== bt, Bent, isoform F in Drosophila melanogaster [D1YSG0] ==

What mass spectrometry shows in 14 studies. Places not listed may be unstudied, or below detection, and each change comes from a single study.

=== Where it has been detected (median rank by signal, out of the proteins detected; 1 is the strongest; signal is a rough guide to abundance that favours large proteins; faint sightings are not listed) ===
flight muscle — no. 9 of 2200 (1 study)
prepupa — no. 37 of 6900 (1 study)
larva — no. 94 of 5100 (2 studies, 32 to 160)
midgut — no. 65 of 1900 (2 studies, 24 to 110)
whole body — no. 180 of 3100 (3 studies, 31 to 260)
testis — no. 370 of 5700 (1 study)
male accessory gland — no. 190 of 1500 (1 study)
head — no. 440 of 5300 (3 studies, 27 to 540)
female reproductive tract — no. 340 of 1700 (1 study)

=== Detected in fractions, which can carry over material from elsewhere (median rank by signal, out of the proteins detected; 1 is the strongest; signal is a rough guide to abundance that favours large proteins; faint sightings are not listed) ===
brain, mitochondria — no. 580 of 2000 (1 study)

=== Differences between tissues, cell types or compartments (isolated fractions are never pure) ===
Drosophila melanogaster; jump muscle vs flight muscle: 2.3x higher (n=2)